# Rhbdd1, Rhomboid-related protein 4, Mus musculus

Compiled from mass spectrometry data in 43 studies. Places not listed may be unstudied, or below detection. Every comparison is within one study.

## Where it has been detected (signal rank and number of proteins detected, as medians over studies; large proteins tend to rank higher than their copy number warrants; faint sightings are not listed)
- spinal cord stem cell cultures [#2100 of 7700 (1 study)]
- round spermatids [#1800 of 5200 (1 study)]
- J774A.1 cells [#2200 of 5900 (1 study)]
- hepatoma cells [#2700 of 8600 (1 study)]
- late 1-cell embryo [#2200 of 5200 (2 studies, 1900 to 2500)]
- RAW264.7 cells [#2500 of 6200 (1 study)]
- late 2-cell embryo [#2400 of 5200 (2 studies, 2300 to 2400)]
- MII oocytes [#2500 of 5200 (2 studies, 2200 to 2800)]
- BV-2 cells [#3400 of 8100 (1 study)]
- primary myoblasts [#3000 of 6000 (1 study)]
- Paneth cells (Mus musculus with Salmonella enterica) [#2600 of 4600 (1 study)]
- immortalized bone marrow-derived macrophages [#3100 of 6300 (1 study)]
- NIH-3T3 cells [#3300 of 6800 (1 study)]
- Paneth cells [#2800 of 4600 (1 study)]
- cultured microglia [#3800 of 7000 (1 study)]
- mIMCD-3 cells [#3100 of 4700 (1 study)]
- pancreatic islets [#4400 of 8500 (2 studies, 3100 to 5700)]
- liver [#4100 of 7200 (6 studies, 2800 to 6100)]
- embryonic fibroblasts [#4400 of 7500 (4 studies, 2500 to 4600)]
- IMG microglial cells [#4600 of 7700 (2 studies, 4500 to 4600)]
- microglia [#4200 of 6400 (2 studies, 3800 to 4500)]
- Neuro-2a cells [#4600 of 7200 (2 studies, 4400 to 4800)]
- gonadal white adipocytes [#4800 of 7600 (1 study)]
- testis [#5100 of 8400 (1 study)]
- peritoneal macrophages [#4600 of 6800 (1 study)]
- C2C12 cells [#4900 of 7200 (1 study)]
- CD8+ T cells [#4900 of 7200 (2 studies, 4700 to 5100)]
- thoracic aorta [#5500 of 7900 (1 study)]
- MIN6 cells [#5700 of 8300 (1 study)]
- lung [#6500 of 9700 (1 study)]

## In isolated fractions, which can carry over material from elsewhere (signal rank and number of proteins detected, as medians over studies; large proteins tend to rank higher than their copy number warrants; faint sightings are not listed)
- B16-F10 cells, protein aggregates [#96 of 1400 (1 study)]

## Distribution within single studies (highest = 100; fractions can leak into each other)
- late 1-cell embryo 100, MII oocytes 91, late 2-cell embryo 86, 4-cell embryo 65, down to blastocyst 24
- BV-2 cells 100, cultured microglia 56, microglia 32
- fractions of neural stem cells: cytosol 100, nucleus 42, whole 39

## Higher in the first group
- MYCi361 vs untreated, both activated — primary B cells from mouse lymph nodes — 3.5-fold (n=3)
- Elp3 knockout vs control, both DMSO — mouse EPP2 pancreatic cancer cells with doxycycline-induced Cas9 — quantified only in Elp3 KO DMSO (n=5)
- hepatocyte Tsc1 knockout with RagA GTP vs wild type — livers of adult female mice after 24 h fasting — 1.3-fold (n=4)
- hepatocyte-specific Atg7 knockout vs control — cytoplasmic fraction of livers from 3-month-old C57BL/6 mice — 2.7-fold
- hepatocyte Atg7 knockout with p62 S351A vs control — cytoplasmic fraction of livers from 3-month-old C57BL/6 mice — 2.2-fold
- hepatocyte Atg7 knockout with p62 T352A vs control — cytoplasmic fraction of livers from 3-month-old C57BL/6 mice — 2.2-fold

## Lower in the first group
- postnatal day 10 vs day 5 — oocytes isolated from mouse ovaries — 2.6-fold (n=6)

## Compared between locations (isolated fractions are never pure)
- nucleus vs cytosol — mouse neural stem cells — 2.4-fold lower (n=4)